# H671_4g12767 (Vacuolar protein sorting-associated protein 29), Cricetulus griseus

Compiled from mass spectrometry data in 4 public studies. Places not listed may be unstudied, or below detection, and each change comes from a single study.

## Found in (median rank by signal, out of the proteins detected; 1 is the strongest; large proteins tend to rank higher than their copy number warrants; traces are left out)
CHO-K1 cells [rank 1200 of 4400 (3 studies, 960 to 1500)]
CHO-K1GS cells [rank 1800 of 4700 (1 study)]

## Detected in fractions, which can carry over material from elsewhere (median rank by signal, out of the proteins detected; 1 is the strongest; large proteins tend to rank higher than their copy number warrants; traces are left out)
CHO cells, subcellular fractions pooled [rank 1200 of 4600 (1 study)]